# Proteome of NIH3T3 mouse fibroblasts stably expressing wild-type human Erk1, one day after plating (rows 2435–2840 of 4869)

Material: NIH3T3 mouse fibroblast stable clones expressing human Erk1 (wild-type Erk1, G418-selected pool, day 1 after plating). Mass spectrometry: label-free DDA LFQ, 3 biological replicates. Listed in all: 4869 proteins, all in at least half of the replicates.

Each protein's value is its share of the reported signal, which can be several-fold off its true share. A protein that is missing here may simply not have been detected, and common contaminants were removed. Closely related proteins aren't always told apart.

rank	gene	share (ppm)	found in
2435	Rex1bd	34	3/3
2436	Mfap1b/Mfap1a	34	3/3
2437	Srp9	34	3/3
2438	Diaph2	34	3/3
2439	Tmem245	34	3/3
2440	Ahctf1	34	3/3
2441	Nucks1	34	3/3
2442	Poglut2	34	3/3
2443	Mre11	34	3/3
2444	Eif1ax	34	3/3
2445	Aak1	34	3/3
2446	Tmem11	34	3/3
2447	Lgals9	34	3/3
2448	Mrpl13	34	3/3
2449	Arhgap17	34	3/3
2450	Tspan6	34	3/3
2451	Ndufv2	33	3/3
2452	Tk1	33	3/3
2453	Cdkn2c	33	3/3
2454	Loxl3	33	3/3
2455	Sf3b6	33	3/3
2456	Man2c1	33	3/3
2457	Chmp1a	33	3/3
2458	Itga6	33	3/3
2459	Rrp7a	33	3/3
2460	Napg	33	3/3
2461	Cst3	33	3/3
2462	Zc3h4	33	3/3
2463	Utp18	33	3/3
2464	Strn	33	3/3
2465	Sco2	33	3/3
2466	H6pd	33	3/3
2467	Ppp4r1	33	3/3
2468	Ppm1b	33	3/3
2469	Tmem59	33	3/3
2470	Exoc7	33	3/3
2471	Adam10	33	3/3
2472	Tulp3	33	3/3
2473	Actr10	33	3/3
2474	Nfix	33	3/3
2475	Tbc1d5	33	3/3
2476	Osbpl3	33	3/3
2477	Twf2	33	3/3
2478	Nipsnap1	33	3/3
2479	Nudt9	33	3/3
2480	Mycbp	33	3/3
2481	Anapc5	33	3/3
2482	Trmt5	33	3/3
2483	Fam98b	33	3/3
2484	Cpsf2	33	3/3
2485	Utp15	33	3/3
2486	Gtse1	33	3/3
2487	Kif20a	32	3/3
2488	Ttc39b	32	3/3
2489	Plpp3	32	3/3
2490	Macroh2a2	32	3/3
2491	Nup188	32	3/3
2492	Rfc3	32	3/3
2493	Bag5	32	3/3
2494	Nubp2	32	3/3
2495	Hmgn1	32	3/3
2496	Cnpy4	32	3/3
2497	Patl1	32	3/3
2498	Tacc3	32	3/3
2499	Arpin	32	3/3
2500	Lpcat3	32	3/3
2501	Rpa2	32	3/3
2502	Snx18	32	3/3
2503	Ppp1cc	32	3/3
2504	Mrps9	32	3/3
2505	Ube2v2	32	3/3
2506	Ncdn	32	3/3
2507	Scrn1	32	3/3
2508	Nhp2	32	3/3
2509	Tsen34	32	3/3
2510	Col4a1	32	3/3
2511	Tma7	32	3/3
2512	Fam136a	32	3/3
2513	Gak	32	3/3
2514	Erap1	32	3/3
2515	Erlin1	32	3/3
2516	Aldh16a1	32	3/3
2517	Trmt1	32	3/3
2518	Trmt2a	32	3/3
2519	Ndufs3	32	3/3
2520	Q6PIU9	32	3/3
2521	Arhgap5	32	3/3
2522	Nherf1	32	3/3
2523	Apbb1ip	32	3/3
2524	Sh3pxd2b	31	3/3
2525	Brox	31	3/3
2526	Ehbp1	31	3/3
2527	Lsm12	31	3/3
2528	Syvn1	31	3/3
2529	Kyat3	31	3/3
2530	Dohh	31	3/3
2531	Msto1	31	3/3
2532	Tmed5	31	3/3
2533	Pals2	31	3/3
2534	Cwc15	31	3/3
2535	Uck2	31	3/3
2536	Cybc1	31	3/3
2537	Ubfd1	31	3/3
2538	Arf1/Arf3	31	3/3
2539	Paf1	31	3/3
2540	Ppm1a	31	3/3
2541	Dck	31	3/3
2542	Gnpda2	31	3/3
2543	Cfap36	31	3/3
2544	Il1rap	31	3/3
2545	Trps1	31	3/3
2546	Babam2	31	3/3
2547	Necap2	31	3/3
2548	Ncbp2	31	3/3
2549	Akap1	31	3/3
2550	Nipsnap2	31	3/3
2551	Ttc27	31	3/3
2552	Mtch1	31	3/3
2553	Fkbp8	31	3/3
2554	Ndufs2	31	3/3
2555	Mgat1	30	3/3
2556	Rida	30	3/3
2557	Otud4	30	3/3
2558	Rbms1	30	3/3
2559	Sepsecs	30	3/3
2560	Pola2	30	3/3
2561	Hgh1	30	3/3
2562	Nsdhl	30	3/3
2563	Shc1	30	3/3
2564	Dhrs7	30	3/3
2565	Ndufb11	30	3/3
2566	Ppil4	30	3/3
2567	Arhgap10	30	3/3
2568	Pex14	30	3/3
2569	Vac14	30	3/3
2570	Fer	30	3/3
2571	Tcf25	30	3/3
2572	Hspbp1	30	3/3
2573	Nuf2	30	3/3
2574	Ndrg3	30	3/3
2575	Rpp30	30	3/3
2576	Psmg1	30	3/3
2577	Emg1	30	3/3
2578	Gemin5	30	3/3
2579	Mrpl4	30	3/3
2580	Hmgcl	30	3/3
2581	Asrgl1	30	3/3
2582	Parvb	30	3/3
2583	Sin3a	30	3/3
2584	Czib	30	3/3
2585	Chaf1b	30	3/3
2586	Exoc3	30	3/3
2587	Clns1a	30	3/3
2588	Rbpj	30	3/3
2589	Gla	30	3/3
2590	Cds2	30	3/3
2591	Swi5	30	3/3
2592	Cd2bp2	29	3/3
2593	Ptges2	29	3/3
2594	Gga1	29	3/3
2595	Nt5dc3	29	3/3
2596	Mphosph10	29	3/3
2597	Wdr5	29	3/3
2598	Slc12a2	29	3/3
2599	Wasl	29	3/3
2600	Poldip2	29	3/3
2601	Ttn	29	3/3
2602	Rbm22	29	3/3
2603	Seh1l	29	3/3
2604	Ints3	29	3/3
2605	Noc4l	29	3/3
2606	Acad8	29	3/3
2607	Exosc2	29	3/3
2608	Pkd2	29	3/3
2609	Lrrfip2	29	3/3
2610	Anapc2	29	3/3
2611	Hyi	29	3/3
2612	Dhrs7b	29	3/3
2613	Focad	29	3/3
2614	Dnph1	29	3/3
2615	Irf2bp2	29	3/3
2616	Vamp3	29	3/3
2617	Rock1	29	3/3
2618	Noc3l	29	3/3
2619	Cdca8	29	3/3
2620	Clpb	29	3/3
2621	Dcaf1	29	3/3
2622	Trim25	29	3/3
2623	Las1l	29	3/3
2624	Cebpz	29	3/3
2625	Phactr4	29	3/3
2626	Akap13	29	3/3
2627	Svil	29	3/3
2628	Pde6d	29	3/3
2629	Trmt11	28	3/3
2630	Ythdf2	28	3/3
2631	Wdr74	28	3/3
2632	Larp4b	28	3/3
2633	Recql	28	3/3
2634	Mrpl11	28	3/3
2635	Pigt	28	3/3
2636	Nek9	28	3/3
2637	Ints1	28	3/3
2638	Prrx1	28	3/3
2639	Pole3	28	3/3
2640	Hs2st1	28	3/3
2641	Cd47	28	3/3
2642	Dido1	28	3/3
2643	Phf5a	28	3/3
2644	Washc1	28	3/3
2645	Ufc1	28	3/3
2646	Eral1	28	3/3
2647	Stx7	28	3/3
2648	Ccar2	28	3/3
2649	Celf1	28	3/3
2650	Rbm15	28	3/3
2651	Ccdc86	28	3/3
2652	Abcb7	28	3/3
2653	Ppp4r3a	28	3/3
2654	Micu2	28	3/3
2655	Frg1	28	3/3
2656	Acp2	28	3/3
2657	Abhd12	28	3/3
2658	Akt1s1	28	3/3
2659	Smap1	28	3/3
2660	Q5EBG8	28	3/3
2661	Rrp1b	28	3/3
2662	Stam	28	3/3
2663	Chmp5	28	3/3
2664	Itgb5	28	3/3
2665	Prp4k	28	3/3
2666	Cdc40	28	3/3
2667	Ppp1r8	28	3/3
2668	Tfip11	28	3/3
2669	Tsnax	28	3/3
2670	Mrps35	27	3/3
2671	Sdf2	27	3/3
2672	Vps52	27	3/3
2673	Pqbp1	27	3/3
2674	Septin10	27	3/3
2675	Ado	27	3/3
2676	Emc4	27	3/3
2677	Rab5b	27	3/3
2678	Mpi	27	3/3
2679	Cggbp1	27	3/3
2680	Clybl	27	3/3
2681	Mtmr2	27	3/3
2682	Usp19	27	3/3
2683	Vps26c	27	3/3
2684	Mcf2l	27	3/3
2685	Trrap	27	3/3
2686	B2m	27	3/3
2687	Hddc2	27	3/3
2688	Arhgef10	27	3/3
2689	Prkra	27	3/3
2690	Thbd	27	3/3
2691	Ggh	27	3/3
2692	Gripap1	27	3/3
2693	Exoc1	27	3/3
2694	Src	27	3/3
2695	Stk24	27	3/3
2696	Prpsap2	27	3/3
2697	Necap1	27	3/3
2698	Rnf181	27	3/3
2699	Fxn	27	3/3
2700	Ptbp2	27	3/3
2701	Vps28	27	3/3
2702	Smyd5	27	3/3
2703	Chmp2b	27	3/3
2704	Rfc1	27	3/3
2705	Thoc2	27	3/3
2706	Itgb3	27	3/3
2707	Mrpl15	27	3/3
2708	Timm23	27	3/3
2709	Sltm	27	3/3
2710	Wdr11	26	3/3
2711	Mcl1	26	3/3
2712	Kpna1	26	3/3
2713	Creld2	26	3/3
2714	Paip2	26	3/3
2715	L3hypdh	26	3/3
2716	Ylpm1	26	3/3
2717	Tnc	26	3/3
2718	Aurkb	26	3/3
2719	Ap3s1	26	3/3
2720	Mrpl40	26	3/3
2721	Farp2	26	3/3
2722	Sestd1	26	3/3
2723	Sdc2	26	3/3
2724	Cpne2	26	3/3
2725	Ppp6r1	26	3/3
2726	Znrd2	26	3/3
2727	FRRS1	26	3/3
2728	Acp6	26	3/3
2729	Serpinb8	26	3/3
2730	Timp2	26	3/3
2731	Stk38l	26	3/3
2732	Pym1	26	3/3
2733	Klc2	26	3/3
2734	Nol11	26	3/3
2735	Coq9	26	3/3
2736	Elp4	26	3/3
2737	Szrd1	26	3/3
2738	Mtor	26	3/3
2739	Pi4k2a	26	3/3
2740	Msmo1	26	3/3
2741	Coa7	26	3/3
2742	Imp4	26	3/3
2743	Eci2	26	3/3
2744	Cks1b	26	3/3
2745	Wdr48	26	3/3
2746	Luzp1	26	3/3
2747	Tyms	26	3/3
2748	Timm8b	26	3/3
2749	Psme3ip1	26	3/3
2750	Atg4b	26	3/3
2751	Nsa2	25	3/3
2752	Fads1	25	3/3
2753	Ttc4	25	3/3
2754	Taok1	25	3/3
2755	Eefsec	25	3/3
2756	Exoc5	25	3/3
2757	Nadk2	25	3/3
2758	Steap2	25	3/3
2759	Plxna1	25	3/3
2760	Ciao1	25	3/3
2761	Ythdf1	25	3/3
2762	Micu1	25	3/3
2763	Os9	25	3/3
2764	Cfap20	25	3/3
2765	Cdk9	25	3/3
2766	Esf1	25	3/3
2767	Rcl1	25	3/3
2768	Mpp1	25	3/3
2769	Ppp2r5a	25	3/3
2770	Pccb	25	3/3
2771	Rbm19	25	3/3
2772	Nisch	25	3/3
2773	Gpx4	25	3/3
2774	Suox	25	3/3
2775	Enoph1	25	3/3
2776	Gale	25	3/3
2777	Tmx2	25	3/3
2778	Exosc7	25	3/3
2779	Golga5	25	3/3
2780	Sh3glb2	25	3/3
2781	Ntmt1	25	3/3
2782	Ndufaf7	25	3/3
2783	Rdh11	25	3/3
2784	Lclat1	25	3/3
2785	Cks2	25	3/3
2786	Nol7	25	3/3
2787	Sypl1	25	3/3
2788	Ubqln4	25	3/3
2789	Cert1	25	3/3
2790	Prim1	25	3/3
2791	Limd1	25	3/3
2792	Poll	25	2/3
2793	Emc3	25	3/3
2794	Trmt6	25	3/3
2795	Grn	25	3/3
2796	Lemd2	25	3/3
2797	Setd3	24	3/3
2798	Vmp1	24	3/3
2799	Acsl3	24	3/3
2800	Pdp1	24	3/3
2801	Mrpl22	24	3/3
2802	Mettl16	24	3/3
2803	Dnajb6	24	3/3
2804	F3	24	3/3
2805	Hdgfl3	24	3/3
2806	Akap12	24	3/3
2807	Wdhd1	24	3/3
2808	Kctd10	24	3/3
2809	Hbs1l	24	3/3
2810	Msi2	24	3/3
2811	Prmt3	24	3/3
2812	Dnajc5	24	3/3
2813	Echdc1	24	3/3
2814	Gadd45gip1	24	3/3
2815	Mrps6	24	3/3
2816	Atp6ap1	24	3/3
2817	Mrpl44	24	3/3
2818	Serinc1	24	3/3
2819	Cwf19l1	24	3/3
2820	Ube2j1	24	3/3
2821	Ccdc91	24	3/3
2822	Kras	24	3/3
2823	Sel1l	24	3/3
2824	Gbe1	24	3/3
2825	Ndufaf2	24	3/3
2826	Dhodh	24	3/3
2827	Hspa2	24	3/3
2828	Fhod1	24	3/3
2829	Rabggtb	24	3/3
2830	Kirrel1	24	3/3
2831	Ube2v1	24	3/3
2832	Uevld	24	3/3
2833	Gtf2b	24	3/3
2834	Jagn1	24	3/3
2835	Aup1	24	3/3
2836	Cdk2	24	3/3
2837	H2ax	24	3/3
2838	Nubp1	24	3/3
2839	Ubxn7	24	3/3
2840	Grcc10	24	3/3